== Plasmodium falciparum PF3D7_1144000 40S ribosomal protein S21 ==

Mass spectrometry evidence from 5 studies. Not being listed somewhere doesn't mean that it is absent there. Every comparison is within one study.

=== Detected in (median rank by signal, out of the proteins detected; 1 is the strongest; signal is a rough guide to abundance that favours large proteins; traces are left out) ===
  asexual blood stage (Plasmodium falciparum with Homo sapiens); no. 230 of 5900 (1 study)
  cultured cells (Plasmodium falciparum with Homo sapiens); no. 170 of 2500 (1 study)
  cultured cells; no. 310 of 3800 (2 studies, 43 to 580)
  gametocytes; no. 840 of 4300 (1 study)
  stage V gametocytes; no. 1200 of 2300 (1 study)

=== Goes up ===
  Plasmodium falciparum IGP2 gametocytes in cultured human red blood cells | DPL deletion vs wild type, day 9 | 2.2x (n=4)